## TurboID proximity labeling of the splicing factor PRPF31 in human AGS gastric cancer cells

PRPF31 is a core protein of the U4/U6·U5 tri-snRNP, the particle that delivers U4, U5 and U6 snRNAs to the assembling spliceosome. Here it was fused to TurboID, an engineered biotin ligase that briefly tags proteins in its immediate vicinity once biotin is added. Biotinylated proteins were captured on streptavidin beads from AGS gastric cancer cells carrying the PRPF31 fusion or a vector control, so proteins enriched over the control are candidate neighbours of PRPF31 rather than a whole-cell inventory.

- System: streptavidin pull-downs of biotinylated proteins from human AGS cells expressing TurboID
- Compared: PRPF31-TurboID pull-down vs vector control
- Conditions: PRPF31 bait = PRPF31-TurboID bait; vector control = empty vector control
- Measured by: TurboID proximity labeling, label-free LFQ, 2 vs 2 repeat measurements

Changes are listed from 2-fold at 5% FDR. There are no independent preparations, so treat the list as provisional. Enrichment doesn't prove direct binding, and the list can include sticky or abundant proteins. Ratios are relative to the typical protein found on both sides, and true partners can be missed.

Of 87 proteins compared, 38 were enriched.

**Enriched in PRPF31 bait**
gene,protein name,fold change,same direction in,q
DDX5,Probable ATP-dependent RNA helicase DDX5,17x,2/2,0.0002
PLEC/MACF1,Plectin,10x,2/2,0.0005
SPTAN1/EIF4G1,"Spectrin alpha chain, non-erythrocytic 1",9.2x,2/2,0.0004
SPTBN1/SPTB,"Spectrin beta chain, non-erythrocytic 1",9.2x,2/2,0.0005
MPRIP/TRIOBP,Myosin phosphatase Rho-interacting protein,7.1x,2/2,0.0006
MYO18A,Unconventional myosin-XVIIIa,7.1x,2/2,0.0005
PCBP2/PCBP3,Poly(rC)-binding protein 2,5.5x,2/2,0.004
IQGAP1/IQGAP3/IQGAP2,Ras GTPase-activating-like protein IQGAP1,4.3x,2/2,0.01
FLII,Protein flightless-1 homolog,2.8x,2/2,0.04
RBM14,RNA-binding protein 14,2.5x,2/2,0.04

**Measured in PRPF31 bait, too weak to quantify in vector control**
symbol,protein name,replicates detected
SFPQ,"Splicing factor, proline- and glutamine-rich",2/2
HNRNPA1/HNRNPA1L3/HNRNPA1L2,Heterogeneous nuclear ribonucleoprotein A1,2/2
HNRNPA2B1,Heterogeneous nuclear ribonucleoproteins A2/B1,2/2
IFI16/PYHIN1,Gamma-interferon-inducible protein 16,2/2
SART3,"Spliceosome associated factor 3, U4/U6 recycling protein",2/2
NPM1,Nucleophosmin,2/2
HNRNPM,Heterogeneous nuclear ribonucleoprotein M,2/2
SNRNP200,U5 small nuclear ribonucleoprotein 200 kDa helicase,2/2
THRAP3,Thyroid hormone receptor-associated protein 3,2/2
SF3B2,Splicing factor 3B subunit 2,2/2
AHNAK,Neuroblast differentiation-associated protein AHNAK,2/2
SF3B1,Splicing factor 3B subunit 1,2/2
RBM25,RNA-binding protein 25,2/2
PRPF31,U4/U6 small nuclear ribonucleoprotein Prp31,2/2
DHX9,ATP-dependent RNA helicase A,2/2
CCT8,T-complex protein 1 subunit theta,2/2
SNRPD2,Small nuclear ribonucleoprotein Sm D2,2/2
PRPF3,U4/U6 small nuclear ribonucleoprotein Prp3,2/2
DDX46,Probable ATP-dependent RNA helicase DDX46,2/2
SART1,U4/U6.U5 tri-snRNP-associated protein 1,2/2
PABPC1/PABPC3/PABPC1L/…,Polyadenylate-binding protein 1,2/2
DHX38,Pre-mRNA-splicing factor ATP-dependent RNA helicase PRP16,2/2
DHX15,ATP-dependent RNA helicase DHX15,2/2
EFTUD2,116 kDa U5 small nuclear ribonucleoprotein component,2/2
SF3B3,Splicing factor 3B subunit 3,2/2
NONO,Non-POU domain-containing octamer-binding protein,2/2
PRPF8,Pre-mRNA-processing-splicing factor 8,2/2
PRPF6,Pre-mRNA-processing factor 6,2/2

Core splicing machinery, including SF3B1, SF3B2, the U5 helicase SNRNP200 and the U4/U6 recycling factor SART3, was detected only with the PRPF31 fusion, as were several hnRNPs and the paraspeckle protein SFPQ. Large cytoskeletal proteins such as plectin, the non-erythrocytic spectrins and AHNAK were also enriched; these often turn up in streptavidin pull-downs and may reflect broad labeling rather than specific neighbours. The two replicates per condition are technical repeats, not independent cultures, so they do not capture biological variation.